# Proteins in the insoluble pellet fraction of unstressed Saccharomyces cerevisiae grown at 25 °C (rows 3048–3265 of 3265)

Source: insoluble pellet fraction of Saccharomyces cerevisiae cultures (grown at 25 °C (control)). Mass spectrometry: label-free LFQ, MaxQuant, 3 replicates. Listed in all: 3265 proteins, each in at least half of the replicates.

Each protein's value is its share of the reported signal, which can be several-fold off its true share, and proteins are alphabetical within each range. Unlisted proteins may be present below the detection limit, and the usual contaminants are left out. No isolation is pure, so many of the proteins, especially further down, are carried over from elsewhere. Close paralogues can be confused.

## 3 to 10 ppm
{"Gene name": "ACF2", "Protein name": "Glucan endo-1,3-beta-D-glucosidase 2"}
{"Gene name": "ASI3", "Protein name": "Probable ERAD-associated E3 ubiquitin-protein ligase ASI1"}
{"Gene name": "ATG18", "Protein name": "Autophagy-related protein 18"}
{"Gene name": "BNI4", "Protein name": "Protein BNI4"}
{"Gene name": "CCC2", "Protein name": "Copper-transporting ATPase"}
{"Gene name": "DEP1", "Protein name": "Transcriptional regulatory protein DEP1"}
{"Gene name": "ENV7", "Protein name": "Serine/threonine-protein kinase ENV7"}
{"Gene name": "EOS1", "Protein name": "N-glycosylation protein EOS1"}
{"Gene name": "FLP1", "Protein name": "Site-specific recombinase Flp"}
{"Gene name": "GCR2", "Protein name": "Glycolytic genes transcriptional activator GCR2"}
{"Gene name": "GLG1", "Protein name": "Glycogenin-1"}
{"Gene name": "HIR3", "Protein name": "Histone transcription regulator 3"}
{"Gene name": "IBD2", "Protein name": "Protein IBD2"}
{"Gene name": "IRC21", "Protein name": "Increased recombination centers protein 21"}
{"Gene name": "ISD11", "Protein name": "Protein ISD11"}
{"Gene name": "MKK2", "Protein name": "MAP kinase kinase MKK2/SSP33"}
{"Gene name": "MSB2", "Protein name": "Signaling mucin MSB2"}
{"Gene name": "NOP19", "Protein name": "Nucleolar protein 19"}
{"Gene name": "NQM1", "Protein name": "Transaldolase NQM1"}
{"Gene name": "NUF2", "Protein name": "Kinetochore protein NUF2"}
{"Gene name": "ORC5", "Protein name": "Origin recognition complex subunit 5"}
{"Gene name": "PEX13", "Protein name": "Peroxisomal membrane protein PEX13"}
{"Gene name": "PFD1", "Protein name": "Prefoldin subunit 1"}
{"Gene name": "PPH21", "Protein name": "Serine/threonine-protein phosphatase PP2A-1 catalytic subunit"}
{"Gene name": "PRP46", "Protein name": "Pre-mRNA-splicing factor PRP46"}
{"Gene name": "PTC4", "Protein name": "Protein phosphatase 2C homolog 4"}
{"Gene name": "RDS3", "Protein name": "Pre-mRNA-splicing factor RDS3"}
{"Gene name": "RIC1", "Protein name": "Guanine nucleotide exchange factor subunit RIC1"}
{"Gene name": "RPC25", "Protein name": "DNA-directed RNA polymerase III subunit RPC8"}
{"Gene name": "SLP1", "Protein name": "Uncharacterized protein SLP1"}
{"Gene name": "SNP1", "Protein name": "U1 small nuclear ribonucleoprotein 70 kDa homolog"}
{"Gene name": "SOL4", "Protein name": "6-phosphogluconolactonase 4"}
{"Gene name": "SPC97", "Protein name": "Spindle pole body component SPC97"}
{"Gene name": "SPP41", "Protein name": "Protein SPP41"}
{"Gene name": "STE14", "Protein name": "Protein-S-isoprenylcysteine O-methyltransferase"}
{"Gene name": "SWP82", "Protein name": "SWI/SNF global transcription activator complex subunit SWP82"}
{"Gene name": "TIM12", "Protein name": "Mitochondrial import inner membrane translocase subunit TIM12"}
{"Gene name": "UNG1", "Protein name": "Uracil-DNA glycosylase"}
{"Gene name": "VPS9", "Protein name": "Vacuolar protein sorting-associated protein 9"}
{"Gene name": "YAP1801", "Protein name": "Clathrin coat assembly protein AP180A"}
{"Gene name": "YAP3", "Protein name": "AP-1-like transcription factor YAP3"}
{"Gene name": "YBR225W", "Protein name": "Uncharacterized protein YBR225W"}
{"Gene name": "YER034W", "Protein name": "Uncharacterized protein YER034W"}
{"Gene name": "YPL247C", "Protein name": "WD repeat-containing protein YPL247C"}

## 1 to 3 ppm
{"Symbol": "AGC1", "Name": "Mitochondrial aspartate-glutamate transporter AGC1"}
{"Symbol": "AIF1", "Name": "Apoptosis-inducing factor 1"}
{"Symbol": "AIM29", "Name": "Altered inheritance rate of mitochondria protein 29"}
{"Symbol": "AIM41", "Name": "Altered inheritance of mitochondria protein 41, mitochondrial"}
{"Symbol": "ALD2", "Name": "Aldehyde dehydrogenase [NAD(P)+] 1"}
{"Symbol": "ALY1", "Name": "Arrestin-related trafficking adapter 6"}
{"Symbol": "APC11", "Name": "Anaphase-promoting complex subunit 11"}
{"Symbol": "APM2", "Name": "Adaptin medium chain homolog APM2"}
{"Symbol": "ARH1", "Name": "Probable NADPH:adrenodoxin oxidoreductase, mitochondrial"}
{"Symbol": "ATG9", "Name": "Autophagy-related protein 9"}
{"Symbol": "AVT4", "Name": "Vacuolar amino acid transporter 4"}
{"Symbol": "AVT5", "Name": "Vacuolar amino acid transporter 5"}
{"Symbol": "AVT6", "Name": "Vacuolar amino acid transporter 6"}
{"Symbol": "BDH2", "Name": "Probable diacetyl reductase [(R)-acetoin forming] 2"}
{"Symbol": "BIG1", "Name": "Protein BIG1"}
{"Symbol": "BNA6", "Name": "Nicotinate-nucleotide pyrophosphorylase [carboxylating]"}
{"Symbol": "BRR1", "Name": "Pre-mRNA-splicing factor BRR1"}
{"Symbol": "BSP1", "Name": "F-actin capping regulator BSP1"}
{"Symbol": "BUD7", "Name": "Bud site selection protein 7"}
{"Symbol": "BYE1", "Name": "Transcription factor BYE1"}
{"Symbol": "CAB4", "Name": "Phosphopantetheine adenylyltransferase"}
{"Symbol": "CDC4", "Name": "Cell division control protein 4"}
{"Symbol": "CDC40", "Name": "Pre-mRNA-processing factor 17"}
{"Symbol": "COS6", "Name": "Protein COS6"}
{"Symbol": "CPR7", "Name": "Peptidyl-prolyl cis-trans isomerase CYP7"}
{"Symbol": "CSM1", "Name": "Monopolin complex subunit CSM1"}
{"Symbol": "CSM3", "Name": "Chromosome segregation in meiosis protein 3"}
{"Symbol": "CYC2", "Name": "Cytochrome c mitochondrial import factor CYC2"}
{"Symbol": "DAS2", "Name": "Putative uridine kinase DAS2"}
{"Symbol": "DTD1", "Name": "D-aminoacyl-tRNA deacylase"}
{"Symbol": "DUO1", "Name": "DASH complex subunit DUO1"}
{"Symbol": "DXO1", "Name": "Decapping and exoribonuclease protein 1"}
{"Symbol": "EKI1", "Name": "Ethanolamine kinase"}
{"Symbol": "EMP46", "Name": "Protein EMP46"}
{"Symbol": "ENT4", "Name": "Epsin-4"}
{"Symbol": "FAR11", "Name": "Factor arrest protein 11"}
{"Symbol": "FAU1", "Name": "5-formyltetrahydrofolate cyclo-ligase"}
{"Symbol": "FMP41", "Name": "Oxaloacetate tautomerase FMP41, mitochondrial"}
{"Symbol": "FRT1", "Name": "Protein HPH1"}
{"Symbol": "GEP3", "Name": "Genetic interactor of prohibitins 3, mitochondrial"}
{"Symbol": "GEP7", "Name": "Genetic interactor of prohibitin 7, mitochondrial"}
{"Symbol": "GID8", "Name": "GID complex subunit 8"}
{"Symbol": "GLE1", "Name": "mRNA export factor GLE1"}
{"Symbol": "GLG2", "Name": "Glycogenin-2"}
{"Symbol": "HAA1", "Name": "Transcriptional activator HAA1"}
{"Symbol": "HAP2", "Name": "Transcriptional activator HAP2"}
{"Symbol": "HAT2", "Name": "Histone acetyltransferase type B subunit 2"}
{"Symbol": "HBT1", "Name": "Protein HBT1"}
{"Symbol": "HEM4", "Name": "Uroporphyrinogen-III synthase"}
{"Symbol": "HSF1", "Name": "Heat shock transcription factor"}
{"Symbol": "HSP12", "Name": "12 kDa heat shock protein"}
{"Symbol": "HSP31", "Name": "Glutathione-independent glyoxalase HSP31"}
{"Symbol": "IES3", "Name": "Ino eighty subunit 3"}
{"Symbol": "IFH1", "Name": "Protein IFH1"}
{"Symbol": "IFM1", "Name": "Translation initiation factor IF-2, mitochondrial"}
{"Symbol": "INP1", "Name": "Inheritance of peroxisomes protein 1"}
{"Symbol": "INP51", "Name": "Phosphatidylinositol 4,5-bisphosphate 5-phosphatase INP51"}
{"Symbol": "ISU1", "Name": "Iron sulfur cluster assembly protein 1, mitochondrial"}
{"Symbol": "JIP4", "Name": "Uncharacterized protein JIP4"}
{"Symbol": "KCH1", "Name": "Low affinity K(+) transporter 1"}
{"Symbol": "KIP3", "Name": "Kinesin-like protein KIP3"}
{"Symbol": "KSS1", "Name": "Mitogen-activated protein kinase KSS1"}
{"Symbol": "KTR5", "Name": "Probable mannosyltransferase KTR5"}
{"Symbol": "LAG2", "Name": "Cullin-associated NEDD8-dissociated protein 1 homolog"}
{"Symbol": "LAS1", "Name": "Protein LAS1"}
{"Symbol": "LEA1", "Name": "U2 small nuclear ribonucleoprotein A'"}
{"Symbol": "LGE1", "Name": "Transcriptional regulatory protein LGE1"}
{"Symbol": "LIN1", "Name": "Protein LIN1"}
{"Symbol": "MAG1", "Name": "DNA-3-methyladenine glycosylase"}
{"Symbol": "MET22", "Name": "3'(2'),5'-bisphosphate nucleotidase"}
{"Symbol": "MPH1", "Name": "ATP-dependent DNA helicase MPH1"}
{"Symbol": "MRPL24", "Name": "Large ribosomal subunit protein bL28m"}
{"Symbol": "MSN1", "Name": "Protein MSN1"}
{"Symbol": "MSR1", "Name": "Arginine--tRNA ligase, mitochondrial"}
{"Symbol": "MTG1", "Name": "Mitochondrial GTPase 1"}
{"Symbol": "MTQ2", "Name": "eRF1 methyltransferase catalytic subunit MTQ2"}
{"Symbol": "NGL1", "Name": "RNA exonuclease NGL1"}
{"Symbol": "NIS1", "Name": "Protein NIS1"}
{"Symbol": "NSE3", "Name": "Non-structural maintenance of chromosome element 3"}
{"Symbol": "OCA6", "Name": "Putative tyrosine-protein phosphatase OCA6"}
{"Symbol": "ORC2", "Name": "Origin recognition complex subunit 2"}
{"Symbol": "ORC4", "Name": "Origin recognition complex subunit 4"}
{"Symbol": "PAH1", "Name": "Phosphatidic acid phosphohydrolase 1"}
{"Symbol": "PBP4", "Name": "Protein PBP4"}
{"Symbol": "PDC2", "Name": "Protein PDC2"}
{"Symbol": "PDP3", "Name": "NuA3 HAT complex component PDP3"}
{"Symbol": "PEF1", "Name": "Peflin"}
{"Symbol": "PEP12", "Name": "Syntaxin PEP12"}
{"Symbol": "PEX15", "Name": "Peroxisomal membrane protein PEX15"}
{"Symbol": "PFA3", "Name": "Palmitoyltransferase PFA3"}
{"Symbol": "POP1", "Name": "Ribonucleases P/MRP protein subunit POP1"}
{"Symbol": "POP4", "Name": "RNases MRP/P 32.9 kDa subunit"}
{"Symbol": "PPZ2", "Name": "Serine/threonine-protein phosphatase PP-Z2"}
{"Symbol": "PRK1", "Name": "Actin-regulating kinase PRK1"}
{"Symbol": "PRP9", "Name": "Pre-mRNA-splicing factor PRP9"}
{"Symbol": "PUF2", "Name": "mRNA-binding protein PUF2"}
{"Symbol": "PUS9", "Name": "tRNA pseudouridine(32) synthase, mitochondrial"}
{"Symbol": "RAD2", "Name": "DNA repair protein RAD2"}
{"Symbol": "RAD53", "Name": "Serine/threonine-protein kinase RAD53"}
{"Symbol": "REX3", "Name": "RNA exonuclease 3"}
{"Symbol": "RGC1", "Name": "Regulator of the glycerol channel 1"}
{"Symbol": "RHO4", "Name": "GTP-binding protein RHO4"}
{"Symbol": "RIB2", "Name": "Bifunctional protein RIB2"}
{"Symbol": "RMD5", "Name": "E3 ubiquitin-protein ligase RMD5"}
{"Symbol": "RME1", "Name": "Zinc finger protein RME1"}
{"Symbol": "ROG1", "Name": "Putative lipase ROG1"}
{"Symbol": "RPM2", "Name": "Ribonuclease P protein component, mitochondrial"}
{"Symbol": "RRD1", "Name": "Serine/threonine-protein phosphatase 2A activator 1"}
{"Symbol": "RRF1", "Name": "Ribosome-recycling factor, mitochondrial"}
{"Symbol": "RTC3", "Name": "Restriction of telomere capping protein 3"}
{"Symbol": "RTT101", "Name": "Cullin-8"}
{"Symbol": "SBE2", "Name": "Protein SBE2"}
{"Symbol": "SER2", "Name": "Phosphoserine phosphatase"}
{"Symbol": "SFP1", "Name": "Transcription factor SFP1"}
{"Symbol": "SHE9", "Name": "Sensitive to high expression protein 9, mitochondrial"}
{"Symbol": "SLM2", "Name": "Phosphatidylinositol 4,5-bisphosphate-binding protein SLM2"}
{"Symbol": "SLU7", "Name": "Pre-mRNA-splicing factor SLU7"}
{"Symbol": "SNU66", "Name": "66 kDa U4/U6.U5 small nuclear ribonucleoprotein component"}
{"Symbol": "SPT2", "Name": "Protein SPT2"}
{"Symbol": "SRB8", "Name": "Mediator of RNA polymerase II transcription subunit 12"}
{"Symbol": "SRF1", "Name": "Regulator of phospholipase D SRF1"}
{"Symbol": "STE50", "Name": "Protein STE50"}
{"Symbol": "SWR1", "Name": "Helicase SWR1"}
{"Symbol": "TAD1", "Name": "tRNA-specific adenosine deaminase 1"}
{"Symbol": "TEC1", "Name": "Ty transcription activator TEC1"}
{"Symbol": "TFS1", "Name": "Carboxypeptidase Y inhibitor"}
{"Symbol": "THI80", "Name": "Thiamine pyrophosphokinase"}
{"Symbol": "THP2", "Name": "THO complex subunit THP2"}
{"Symbol": "TRM112", "Name": "Multifunctional methyltransferase subunit TRM112"}
{"Symbol": "TRM9", "Name": "tRNA (carboxymethyluridine(34)-5-O)-methyltransferase"}
{"Symbol": "TRS23", "Name": "Trafficking protein particle complex subunit 23"}
{"Symbol": "TRS65", "Name": "Trafficking protein particle complex II-specific subunit 65"}
{"Symbol": "TSC11", "Name": "Target of rapamycin complex 2 subunit TSC11"}
{"Symbol": "UBC8", "Name": "Ubiquitin-conjugating enzyme E2-24 kDa"}
{"Symbol": "UBP8", "Name": "Ubiquitin carboxyl-terminal hydrolase 8"}
{"Symbol": "UGA3", "Name": "Transcriptional activator protein UGA3"}
{"Symbol": "VAM6", "Name": "Vacuolar morphogenesis protein 6"}
{"Symbol": "VPS25", "Name": "Vacuolar protein-sorting-associated protein 25"}
{"Symbol": "VPS28", "Name": "Vacuolar protein sorting-associated protein 28"}
{"Symbol": "VPS34", "Name": "Phosphatidylinositol 3-kinase VPS34"}
{"Symbol": "VPS36", "Name": "Vacuolar protein-sorting-associated protein 36"}
{"Symbol": "VPS75", "Name": "Vacuolar protein sorting-associated protein 75"}
{"Symbol": "YBL059W", "Name": "Uncharacterized protein YBL059W"}
{"Symbol": "YBL086C", "Name": "Uncharacterized protein YBL086C"}
{"Symbol": "YBR053C", "Name": "Uncharacterized protein YBR053C"}
{"Symbol": "YBR197C", "Name": "Uncharacterized protein YBR197C"}
{"Symbol": "YDL073W", "Name": "UPF0592 protein YDL073W"}
{"Symbol": "YGL039W", "Name": "Putative uncharacterized oxidoreductase YGL039W"}
{"Symbol": "YHI9", "Name": "Uncharacterized isomerase YHI9"}
{"Symbol": "YHL018W", "Name": "Putative pterin-4-alpha-carbinolamine dehydratase"}
{"Symbol": "YIL077C", "Name": "PUP1 protein homolog"}
{"Symbol": "YLR108C", "Name": "BTB/POZ domain-containing protein YLR108C"}
{"Symbol": "YMR087W", "Name": "Probable ADP-ribose 1''-phosphate phosphatase YML087W"}
{"Symbol": "YMR090W", "Name": "UPF0659 protein YMR090W"}
{"Symbol": "YOL036W", "Name": "Uncharacterized protein YOL036W"}
{"Symbol": "YPL067C", "Name": "Uncharacterized protein YPL067C"}
{"Symbol": "YPT11", "Name": "GTP-binding protein YPT11"}
{"Symbol": "YRF1-8/YRF1-5/YRF1-1", "Name": "Y' element ATP-dependent helicase protein 1 copy 8"}
{"Symbol": "YSA1", "Name": "ADP-ribose pyrophosphatase"}

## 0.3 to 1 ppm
{"Symbol": "AFT1", "Protein name": "Iron-regulated transcriptional activator AFT1"}
{"Symbol": "ATG13", "Protein name": "Autophagy-related protein 13"}
{"Symbol": "BTN2", "Protein name": "Protein BTN2"}
{"Symbol": "BUD31", "Protein name": "Pre-mRNA-splicing factor BUD31"}
{"Symbol": "DBF4", "Protein name": "DDK kinase regulatory subunit DBF4"}
{"Symbol": "FCY1", "Protein name": "Cytosine deaminase"}
{"Symbol": "LIP2", "Protein name": "Octanoyltransferase, mitochondrial"}
{"Symbol": "MMR1", "Protein name": "Mitochondrial MYO2 receptor-related protein 1"}
{"Symbol": "SEN54", "Protein name": "tRNA-splicing endonuclease subunit SEN54"}
{"Symbol": "SFL1", "Protein name": "Flocculation suppression protein"}
{"Symbol": "SPC72", "Protein name": "Gamma tubulin complex adapter SPC72"}
{"Symbol": "VPS20", "Protein name": "Vacuolar protein sorting-associated protein 20"}
{"Symbol": "YLR271W", "Protein name": "Uncharacterized protein YLR271W"}
{"Symbol": "YLR460C", "Protein name": "Uncharacterized protein YLR460C"}

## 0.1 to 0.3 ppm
{"Gene": "ATG1", "Protein name": "Serine/threonine-protein kinase ATG1"}